## Chlorocebus sabaeus MRPL57 (Mitochondrial ribosomal protein L57)

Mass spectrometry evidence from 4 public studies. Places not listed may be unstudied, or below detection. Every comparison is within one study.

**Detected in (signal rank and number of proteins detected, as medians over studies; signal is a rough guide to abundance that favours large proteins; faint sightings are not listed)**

* Vero E6 cells	rank 3100 of 6100 (1 study)
* Vero E6 cells (Chlorocebus sabaeus with Severe acute respiratory syndrome coronavirus 2)	rank 2700 of 4400 (3 studies, 1500 to 3300)
* COS-7 cells	rank 5000 of 7900 (1 study)